Aldo_ket_red domain-containing protein (AKR1C3) in Sus scrofa

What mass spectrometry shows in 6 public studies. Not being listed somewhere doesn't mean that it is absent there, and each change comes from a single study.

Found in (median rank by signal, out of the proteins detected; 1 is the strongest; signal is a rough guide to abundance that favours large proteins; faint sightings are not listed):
lung; no. 210 of 4600 (1 study)
liver; no. 450 of 3700 (2 studies, 89 to 810)
kidney; no. 880 of 3300 (1 study)
breast; no. 960 of 2200 (1 study)

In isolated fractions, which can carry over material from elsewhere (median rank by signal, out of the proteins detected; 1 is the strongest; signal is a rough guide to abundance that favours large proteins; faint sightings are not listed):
liver, cytosol; no. 320 of 1300 (1 study)
kidney, cytosol; no. 390 of 1600 (1 study)